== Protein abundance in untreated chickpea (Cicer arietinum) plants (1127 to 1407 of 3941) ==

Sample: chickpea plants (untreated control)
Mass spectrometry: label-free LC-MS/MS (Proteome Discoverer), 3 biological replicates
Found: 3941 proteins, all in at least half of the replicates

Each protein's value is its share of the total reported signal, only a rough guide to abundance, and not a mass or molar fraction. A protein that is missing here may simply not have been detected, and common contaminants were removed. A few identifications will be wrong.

1127. rps4 – 30S ribosomal protein S4, chloroplastic  130 ppm
1128. LOC101497880 – vesicle-associated protein 1-1-like  130 ppm
1129. LOC101497045 – translin  130 ppm
1130. LOC101512168 – Co-chaperone protein p23  130 ppm
1131. LOC101512556 – Glucosidase 2 subunit beta  130 ppm
1132. LOC101509288 – probable cinnamyl alcohol dehydrogenase  130 ppm
1133. LOC101505542 – Peptidyl-prolyl cis-trans isomerase  130 ppm
1134. LOC101488593 – Pectinesterase  130 ppm
1135. LOC101506057 – long chain acyl-CoA synthetase 4  130 ppm
1136. LOC101492011 – O-fucosyltransferase family protein  130 ppm
1137. LOC101507894 – Tryptophan synthase  130 ppm
1138. LOC101491102 – Tubulin-specific chaperone A  130 ppm
1139. LOC101491864 – Diphosphomevalonate decarboxylase  130 ppm
1140. LOC101507082 – Transmembrane 9 superfamily member  130 ppm
1141. LOC101495130 – Imidazole glycerol phosphate synthase hisHF  130 ppm
1142. phgpx – Glutathione peroxidase  130 ppm
1143. LOC101507300 – eukaryotic translation initiation factor 2 subunit alpha homolog isoform X1  130 ppm
1144. LOC101490522 – ATP-dependent zinc metalloprotease FTSH 10, mitochondrial-like  130 ppm
1145. LOC101515087 – signal recognition particle 54 kDa protein, chloroplastic  130 ppm
1146. LOC101498593 – L-galactono-1,4-lactone dehydrogenase, mitochondrial  130 ppm
1147. LOC101511990 – E1 ubiquitin-activating enzyme  130 ppm
1148. LOC101494371 – Tripeptidyl-peptidase II  130 ppm
1149. LOC101509421 – 50S ribosomal protein L29, chloroplastic  130 ppm
1150. LOC101512293 – ATP-dependent Clp protease ATP-binding subunit CLPT1, chloroplastic  130 ppm
1151. LOC101504751 – probable glycerol-3-phosphate acyltransferase 8  130 ppm
1152. LOC101498297 – Glutamine amidotransferase  130 ppm
1153. LOC101514504 – Uncharacterized protein LOC101514504  130 ppm
1154. LOC101509641 – non-classical arabinogalactan protein 31-like  130 ppm
1155. LOC101511963 – Pyruvate kinase  130 ppm
1156. LOC101498756 – Inositol-3-phosphate synthase  130 ppm
1157. clpP – ATP-dependent Clp protease proteolytic subunit  130 ppm
1158. LOC101496885 – synaptotagmin-2-like  130 ppm
1159. LOC101511479 – flagellar radial spoke protein 5 isoform X1  130 ppm
1160. LOC101494103 – NAD(P)H dehydrogenase (quinone)  130 ppm
1161. LOC101512047 – peroxisomal and mitochondrial division factor 2-like  130 ppm
1162. LOC101506597 – RGG repeats nuclear RNA binding protein A-like  130 ppm
1163. LOC101488651 – Peroxidase  130 ppm
1164. LOC101496369 – 26S proteasome non-ATPase regulatory subunit 4 homolog isoform X1  130 ppm
1165. LOC101506419 – Probable 6-phosphogluconolactonase  130 ppm
1166. LOC101493325 – Prolyl oligopeptidase  130 ppm
1167. LOC101498767 – ATP-dependent Clp protease proteolytic subunit  130 ppm
1168. LOC101503262 – Indole-3-glycerol-phosphate synthase  130 ppm
1169. LOC101490153 – Beta-fructofuranosidase  130 ppm
1170. LOC101490324 – Beta-galactosidase  130 ppm
1171. LOC101498705 – 10 kDa chaperonin, mitochondrial-like  130 ppm
1172. LOC101497628 – CBBY-like protein  130 ppm
1173. LOC101503134 – ran-binding protein 1 homolog b-like  130 ppm
1174. LOC101503417 – pectinesterase inhibitor 7  130 ppm
1175. LOC101492933 – GDSL esterase/lipase APG  130 ppm
1176. LOC101512202 – ATP synthase subunit delta', mitochondrial  130 ppm
1177. LOC101511754 – heterogeneous nuclear ribonucleoprotein 1  130 ppm
1178. LOC101499912 – Eukaryotic translation initiation factor 3 subunit C  130 ppm
1179. LOC101503918 – nuclear cap-binding protein subunit 1  120 ppm
1180. LOC101509552 – 3-hydroxyacyl-CoA dehydrogenase  120 ppm
1181. LOC101506692 – thylakoid lumenal 29 kDa protein, chloroplastic isoform X1  120 ppm
1182. LOC101504678 – psbP domain-containing protein 6, chloroplastic  120 ppm
1183. LOC101499221 – cytochrome b-c1 complex subunit 8  120 ppm
1184. LOC101496290 – cytochrome c-2  120 ppm
1185. LOC101514523 – pentatricopeptide repeat-containing protein At4g35850, mitochondrial  120 ppm
1186. A0A076KXC1 – Peroxidase  120 ppm
1187. LOC101493970 – alanine--glyoxylate aminotransferase 2 homolog 1, mitochondrial  120 ppm
1188. LOC101502355 – nardilysin-like isoform X1  120 ppm
1189. ACO1 – 1-aminocyclopropane-1-carboxylate oxidase  120 ppm
1190. LOC101491854 – pto-interacting protein 1-like  120 ppm
1191. LOC101500893 – Peroxidase  120 ppm
1192. LOC101492858 – copper chaperone for superoxide dismutase, chloroplastic/cytosolic  120 ppm
1193. LOC101502320 – ATP-dependent Clp protease proteolytic subunit  120 ppm
1194. LOC101514886 – Importin subunit alpha  120 ppm
1195. LOC101488493 – transmembrane emp24 domain-containing protein p24beta2-like  120 ppm
1196. LOC101490766 – putative 12-oxophytodienoate reductase 11  120 ppm
1197. LOC101500643 – aspartic proteinase-like isoform X1  120 ppm
1198. LOC101511217 – Serine/threonine-protein phosphatase  120 ppm
1199. LOC101490699 – Amidophosphoribosyltransferase  120 ppm
1200. LOC101508877 – Uncharacterized protein LOC101508877  120 ppm
1201. LOC101510300 – fasciclin-like arabinogalactan protein 13  120 ppm
1202. LOC101512540 – Uncharacterized protein LOC101512540  120 ppm
1203. LOC101512893 – ABC transporter B family member 19  120 ppm
1204. LOC105851146 – probable aldo-keto reductase 2  120 ppm
1205. LOC101506999 – NADH dehydrogenase [ubiquinone] flavoprotein 2, mitochondrial  120 ppm
1206. LOC101502831 – 40S ribosomal protein S4  120 ppm
1207. LOC101500446 – Signal sequence receptor subunit alpha  120 ppm
1208. LOC101506848 – Uncharacterized protein LOC101506848  120 ppm
1209. LOC101495689 – probable carboxylesterase 12  120 ppm
1210. LOC101514595 – heat shock 70 kDa protein 17  120 ppm
1211. LOC101513509 – UBX domain-containing protein 1  120 ppm
1212. LOC101510265 – Pre-mRNA-processing factor 19  120 ppm
1213. LOC101495055 – Probable bifunctional methylthioribulose-1-phosphate dehydratase/enolase-phosphatase E1  120 ppm
1214. LOC101508185 – Malate dehydrogenase  120 ppm
1215. LOC101501037 – 1,4-alpha-glucan branching enzyme  120 ppm
1216. A0A059XV79 – Lon protease homolog, mitochondrial  120 ppm
1217. LOC101488625 – phosphatidylinositol 3,4,5-trisphosphate 3-phosphatase and protein-tyrosine-phosphatase PTEN2A  120 ppm
1218. LOC101504052 – ras-related protein Rab7-like  120 ppm
1219. LOC101496028 – Ubiquitin carboxyl-terminal hydrolase  120 ppm
1220. LOC101495060 – Uncharacterized protein LOC101495060 isoform X1  120 ppm
1221. LOC101498532 – protein TSS  120 ppm
1222. LOC101499250 – NAD(P)H dehydrogenase (quinone)  110 ppm
1223. LOC101495103 – Carboxypeptidase  110 ppm
1224. LOC101508851 – branched-chain-amino-acid aminotransferase-like protein 1-like isoform X1  110 ppm
1225. LOC101501950 – topless-related protein 4-like isoform X1  110 ppm
1226. LOC101501305 – 14-3-3-like protein C  110 ppm
1227. LOC101515684 – protein KINESIN LIGHT CHAIN-RELATED 1  110 ppm
1228. LOC101508874 – eukaryotic translation initiation factor 2 subunit beta-like  110 ppm
1229. LOC101505894 – Pro-apoptotic serine protease NMA111  110 ppm
1230. LOC101506239 – AP-4 complex subunit epsilon  110 ppm
1231. LOC101496709 – (+)-neomenthol dehydrogenase-like  110 ppm
1232. LOC101488380 – WD repeat-containing protein 26 homolog isoform X1  110 ppm
1233. LOC101503139 – synaptotagmin-5-like  110 ppm
1234. LOC101496350 – Calcyclin-binding protein  110 ppm
1235. LOC101512017 – ubiquitin-conjugating enzyme E2 7  110 ppm
1236. LOC101497867 – Plasma membrane ATPase  110 ppm
1237. LOC101506468 – probable acyl-activating enzyme 17, peroxisomal  110 ppm
1238. LOC101490976 – Dihydrolipoamide acetyltransferase component of pyruvate dehydrogenase complex  110 ppm
1239. LOC101488894 – polyadenylate-binding protein RBP45-like  110 ppm
1240. LOC101508679 – MFP1 attachment factor 1  110 ppm
1241. LOC101505311 – Aspartokinase  110 ppm
1242. LOC101507473 – ABC transporter F family member 4  110 ppm
1243. LOC101498546 – persulfide dioxygenase ETHE1 homolog, mitochondrial  110 ppm
1244. LOC101499292 – heat shock 22 kDa protein, mitochondrial isoform X2  110 ppm
1245. LOC101495679 – chloroplastic import inner membrane translocase subunit HP30-2  110 ppm
1246. LOC101495896 – UMP kinase  110 ppm
1247. LOC101509369 – gamma carbonic anhydrase 1, mitochondrial  110 ppm
1248. LOC101499084 – magnesium protoporphyrin IX methyltransferase, chloroplastic  110 ppm
1249. LOC101498109 – cullin-1-like  110 ppm
1250. LOC101499834 – Ubiquitin carboxyl-terminal hydrolase  110 ppm
1251. LOC101514251 – SNF1-related protein kinase regulatory subunit gamma-1  110 ppm
1252. LOC101507652 – Germin-like protein  110 ppm
1253. LOC101488434 – RuvB-like helicase  110 ppm
1254. LOC101498056 – long chain acyl-CoA synthetase 6, peroxisomal  110 ppm
1255. LOC101503110 – Sulfate adenylyltransferase  110 ppm
1256. LOC101514938 – Carboxypeptidase  110 ppm
1257. rpoA – DNA-directed RNA polymerase subunit alpha  110 ppm
1258. LOC101489363 – Pectinesterase  110 ppm
1259. LOC101507914 – Uncharacterized protein LOC101507914  110 ppm
1260. LOC101513965 – NADH dehydrogenase [ubiquinone] 1 alpha subcomplex subunit 2-like  110 ppm
1261. LOC101496864 – COBW domain-containing protein 1-like  110 ppm
1262. LOC101504659 – Uncharacterized protein At2g39795, mitochondrial-like  110 ppm
1263. LOC101514308 – probable serine protease EDA2 isoform X1  110 ppm
1264. UGT79B25 – UDP-glycosyltransferase  110 ppm
1265. LOC101508535 – monothiol glutaredoxin-S10 isoform X2  110 ppm
1266. LOC101509929 – Uncharacterized protein LOC101509929 isoform X1  110 ppm
1267. LOC101511432 – activator of 90 kDa heat shock protein ATPase homolog 1-like  110 ppm
1268. LOC101495913 – Beta-ketoacyl-[acyl-carrier-protein] synthase III  110 ppm
1269. LOC101515674 – probable steroid-binding protein 3  110 ppm
1270. LOC101506163 – thioredoxin-like protein Clot  110 ppm
1271. LOC101499404 – V-type proton ATPase subunit F  110 ppm
1272. LOC101501911 – Cysteine proteinase  110 ppm
1273. LOC101491607 – Protein transport protein Sec61 subunit beta  110 ppm
1274. LOC101509367 – Cysteine desulfurase  110 ppm
1275. LOC101514255 – Phosphoglucomutase (alpha-D-glucose-1,6-bisphosphate-dependent)  110 ppm
1276. LOC101509542 – protein disulfide isomerase-like 1-6  110 ppm
1277. LOC101510549 – ATP-dependent Clp protease proteolytic subunit  110 ppm
1278. LOC101501005 – sodium/pyruvate cotransporter BASS2, chloroplastic  110 ppm
1279. LOC101491835 – BTB/POZ domain-containing protein At3g09030  110 ppm
1280. LOC101497544 – trans-resveratrol di-O-methyltransferase-like  110 ppm
1281. LOC101503780 – blue copper protein-like  110 ppm
1282. LOC101514818 – stem-specific protein TSJT1-like  110 ppm
1283. LOC101497252 – HMG-Y-related protein A-like  110 ppm
1284. ELR19 – rab-type small GTP-binding protein  110 ppm
1285. LOC101493277 – Acyl-[acyl-carrier-protein] hydrolase  110 ppm
1286. LOC101489568 – transport inhibitor response 1-like protein  110 ppm
1287. LOC101500735 – Eukaryotic translation initiation factor 6  110 ppm
1288. LOC101513729 – glyoxylate/succinic semialdehyde reductase 2, chloroplastic-like  100 ppm
1289. LOC101496177 – aminoacyl tRNA synthase complex-interacting multifunctional protein 1  100 ppm
1290. LOC101500911 – hydroxyacylglutathione hydrolase cytoplasmic  100 ppm
1291. LOC101512564 – Allantoinase  100 ppm
1292. LOC101508903 – outer envelope pore protein 16, chloroplastic  100 ppm
1293. LOC101501033 – TBCC domain-containing protein 1  100 ppm
1294. Usp – Putative universal stress protein  100 ppm
1295. LOC101499539 – Adenylosuccinate lyase  100 ppm
1296. LOC101489615 – 2-hydroxyisoflavanone dehydratase-like  100 ppm
1297. LOC101506993 – (R,S)-reticuline 7-O-methyltransferase-like isoform X1  100 ppm
1298. LOC101490386 – Vegetative lectin  100 ppm
1299. LOC101505304 – Peptidylprolyl isomerase  100 ppm
1300. LOC101514618 – Eukaryotic translation initiation factor 5A  100 ppm
1301. LOC101507736 – multiple organellar RNA editing factor 1, mitochondrial-like isoform X1  100 ppm
1302. LOC101507416 – Amine oxidase  100 ppm
1303. LOC101493645 – 60S ribosomal protein L5-like  100 ppm
1304. LOC101498748 – NAD(P)H-dependent 6'-deoxychalcone synthase-like  100 ppm
1305. LOC101494555 – Acetate--CoA ligase  100 ppm
1306. LOC101504009 – mannose-1-phosphate guanylyltransferase 1  100 ppm
1307. LOC101492809 – Glycosyltransferase  100 ppm
1308. LOC101510034 – basic 7S globulin-like  100 ppm
1309. LOC101507764 – probable ADP-ribosylation factor GTPase-activating protein AGD8  100 ppm
1310. LOC101509231 – geranylgeranyl pyrophosphate synthase, chloroplastic-like  100 ppm
1311. LOC101491950 – protein LHCP TRANSLOCATION DEFECT  100 ppm
1312. LOC101498067 – Uncharacterized protein LOC101496790  100 ppm
1313. LOC101507939 – SEC1 family transport protein SLY1 isoform X1  100 ppm
1314. LOC101492814 – Glutamyl-tRNA(Gln) amidotransferase subunit B, chloroplastic/mitochondrial  100 ppm
1315. LOC101506502 – Uncharacterized GPI-anchored protein At5g19250-like  100 ppm
1316. LOC101504666 – chaperone protein ClpB3, chloroplastic isoform X1  100 ppm
1317. LOC101501799 – Homoserine kinase  100 ppm
1318. LOC101514392 – Histone H2A  100 ppm
1319. LOC101495121 – Aconitate hydratase  100 ppm
1320. LOC101511195 – eukaryotic peptide chain release factor GTP-binding subunit-like isoform X2  100 ppm
1321. LOC101499642 – stromal processing peptidase, chloroplastic  100 ppm
1322. LOC101512885 – dnaJ protein ERDJ2A  99 ppm
1323. LOC101500332 – Transaldolase  99 ppm
1324. LOC101507042 – Cytidine deaminase  99 ppm
1325. LOC101514136 – ATP-dependent 6-phosphofructokinase  99 ppm
1326. LOC101504708 – protein CutA, chloroplastic isoform X1  99 ppm
1327. LOC101498048 – RNA helicase  98 ppm
1328. LOC101507573 – PSI subunit V  98 ppm
1329. LOC101503047 – protein AUXIN RESPONSE 4  98 ppm
1330. LOC101495040 – cytochrome c oxidase subunit 5b-2, mitochondrial-like  98 ppm
1331. LOC101495037 – Uncharacterized protein LOC101495037  97 ppm
1332. LOC101511461 – 30S ribosomal protein S5, chloroplastic  97 ppm
1333. LOC101491186 – Glycinamide ribonucleotide synthetase  97 ppm
1334. LOC101503175 – NEDD8-activating enzyme E1 regulatory subunit  97 ppm
1335. LOC101508879 – Uncharacterized protein LOC101508879  97 ppm
1336. LOC101490879 – binding partner of ACD11 1-like  97 ppm
1337. LOC101509420 – COP1-interactive protein 1 isoform X3  97 ppm
1338. LOC101514768 – Pyruvate dehydrogenase E1 component subunit alpha  97 ppm
1339. LOC101491153 – protein HEAT INTOLERANT 4  96 ppm
1340. LOC101515504 – protein transport protein Sec61 subunit alpha-like isoform X1  96 ppm
1341. LOC101506392 – histidinol-phosphate aminotransferase, chloroplastic-like isoform X1  96 ppm
1342. LOC101507101 – 26S proteasome regulatory subunit RPN13  96 ppm
1343. LOC101488810 – PLASMODESMATA CALLOSE-BINDING PROTEIN 3  96 ppm
1344. LOC101513949 – 60S ribosomal protein L12-3-like  96 ppm
1345. LOC101503763 – protein RETICULATA-RELATED 4, chloroplastic-like  96 ppm
1346. LOC101505505 – Glucose-6-phosphate 1-dehydrogenase  95 ppm
1347. LOC101505905 – phospholipase A1-IIdelta  95 ppm
1348. LOC101507480 – Alpha-mannosidase  95 ppm
1349. LOC101508952 – putative methyltransferase DDB_G0268948  95 ppm
1350. LOC101491165 – Pyrophosphate--fructose 6-phosphate 1-phosphotransferase subunit beta  95 ppm
1351. LOC101492001 – Uncharacterized protein LOC101492001  95 ppm
1352. LOC101511603 – 4-hydroxy-tetrahydrodipicolinate reductase 2, chloroplastic-like  95 ppm
1353. LOC101514949 – probable carboxylesterase SOBER1-like  94 ppm
1354. LOC101497965 – ultraviolet-B receptor UVR8 isoform X1  94 ppm
1355. LOC101493097 – Cyanate hydratase  94 ppm
1356. LOC101508374 – 5-oxoprolinase  94 ppm
1357. LOC101506367 – cytochrome c oxidase subunit 6b-1-like  94 ppm
1358. LOC101489851 – Transmembrane 9 superfamily member  94 ppm
1359. LOC101513023 – activator of 90 kDa heat shock protein ATPase homolog 1  94 ppm
1360. LOC101488455 – Uncharacterized protein LOC101488455  93 ppm
1361. LOC101506557 – glycine-rich RNA-binding, abscisic acid-inducible protein-like  93 ppm
1362. LOC101490647 – soluble epoxide hydrolase  93 ppm
1363. LOC101504366 – alpha-L-fucosidase 2  93 ppm
1364. LOC101505999 – L-arabinokinase-like  93 ppm
1365. LOC101488529 – Uncharacterized protein LOC101488529  93 ppm
1366. LOC101514743 – Uncharacterized protein LOC101514743  93 ppm
1367. LOC101512864 – WEB family protein At3g02930, chloroplastic-like  93 ppm
1368. f19c24.25" – ATP synthase subunit epsilon, mitochondrial  93 ppm
1369. LOC101501096 – ADP,ATP carrier protein  93 ppm
1370. LOC101512650 – tropinone reductase homolog At5g06060-like  92 ppm
1371. LOC101512282 – protein STRICTOSIDINE SYNTHASE-LIKE 10  92 ppm
1372. LOC101501791 – Ubiquitin carboxyl-terminal hydrolase  92 ppm
1373. LOC101512162 – villin-3-like  92 ppm
1374. LOC101496218 – 4-hydroxy-tetrahydrodipicolinate synthase  92 ppm
1375. LOC101514371 – NADPH--cytochrome P450 reductase  92 ppm
1376. LOC101504654 – 40S ribosomal protein S18  92 ppm
1377. LOC101501613 – Beta-galactosidase  91 ppm
1378. LOC101505243 – Uncharacterized protein LOC101505243 isoform X1  91 ppm
1379. LOC101513483 – 40S ribosomal protein S17-like  91 ppm
1380. LOC101507539 – 50S ribosomal protein L10, chloroplastic  91 ppm
1381. LOC101504494 – ATP-dependent zinc metalloprotease FTSH 11, chloroplastic/mitochondrial  91 ppm
1382. LOC101514501 – Coatomer subunit epsilon  91 ppm
1383. LOC101498507 – putative clathrin assembly protein At2g25430  91 ppm
1384. LOC101502282 – Glucose-6-phosphate 1-epimerase  91 ppm
1385. LOC101513765 – Terpene cyclase/mutase family member  91 ppm
1386. LOC101515546 – cyclase-like protein 2  91 ppm
1387. LOC101491323 – Dirigent protein  91 ppm
1388. LOC101502466 – Uncharacterized protein LOC101502466  91 ppm
1389. LOC101515613 – UBP1-associated protein 2C-like  91 ppm
1390. LOC101509376 – oxysterol-binding protein-related protein 3A-like  90 ppm
1391. LOC101490789 – protein CROWDED NUCLEI 1 isoform X2  90 ppm
1392. LOC101499469 – DNA replication licensing factor MCM7  90 ppm
1393. LOC101510741 – diacylglycerol kinase  90 ppm
1394. LOC101511356 – Trehalase  90 ppm
1395. LOC101496244 – ACT domain-containing protein ACR11-like  90 ppm
1396. LOC101515212 – Eukaryotic translation initiation factor 3 subunit J  90 ppm
1397. LOC101511473 – 30S ribosomal protein S17, chloroplastic  90 ppm
1398. LOC101506943 – Uncharacterized protein LOC101506943  90 ppm
1399. LOC101506119 – beta-xylosidase/alpha-L-arabinofuranosidase 1 isoform X1  89 ppm
1400. LOC101499508 – mitochondrial import inner membrane translocase subunit Tim9  89 ppm
1401. LOC101491839 – Dolichyl-diphosphooligosaccharide--protein glycosyltransferase subunit 2  89 ppm
1402. LOC101505244 – Ornithine aminotransferase  89 ppm
1403. LOC101503927 – GDSL esterase/lipase At1g09390  89 ppm
1404. LOC101509180 – Acetyltransferase component of pyruvate dehydrogenase complex  89 ppm
1405. LOC101502889 – ABC transporter I family member 6, chloroplastic  88 ppm
1406. LOC101497363 – Glycerol-3-phosphate dehydrogenase  88 ppm
1407. LOC101501443 – 4-coumarate--CoA ligase 2  88 ppm